# NEDD4L – HECT-type E3 ubiquitin transferase, Sus scrofa

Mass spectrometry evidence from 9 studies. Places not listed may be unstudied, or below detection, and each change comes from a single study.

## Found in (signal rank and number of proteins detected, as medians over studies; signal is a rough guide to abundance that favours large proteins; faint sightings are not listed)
anterior pituitary cells: no. 1200 of 6400 (1 study)
caudate nucleus: no. 1500 of 5100 (1 study)
cerebral cortex: no. 1900 of 4600 (1 study)
pancreatic ductal organoids: no. 2800 of 8300 (1 study)
endometrium: no. 2300 of 5100 (1 study)
stomach pylorus: no. 1900 of 3000 (1 study)
pancreas: no. 3100 of 6900 (1 study)
duodenum: no. 2300 of 3500 (1 study)
kidney: no. 2300 of 3300 (1 study)
lung: no. 3600 of 6100 (1 study)

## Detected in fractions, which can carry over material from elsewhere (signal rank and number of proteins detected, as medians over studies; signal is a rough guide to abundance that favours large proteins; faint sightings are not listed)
gastric parietal cells, tubulovesicles: no. 280 of 2400 (1 study)
gastric parietal cells, stimulation-associated vesicles: no. 350 of 2400 (1 study)